**A0A0K8R4R6, Isocitrate dehydrogenase, Ixodes ricinus**

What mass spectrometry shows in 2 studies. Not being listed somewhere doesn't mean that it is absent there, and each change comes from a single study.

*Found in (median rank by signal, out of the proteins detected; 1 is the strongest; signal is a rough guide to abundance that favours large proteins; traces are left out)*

* midgut	#360 of 930 (2 studies, 240 to 490)

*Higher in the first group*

* midgut of adult female Ixodes ricinus ticks | 11 days after detachment vs unfed | 6.6× (n=3)

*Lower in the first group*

* midgut of adult female Ixodes ricinus ticks | 3 days of feeding vs unfed | quantified only in Unfed (n=3)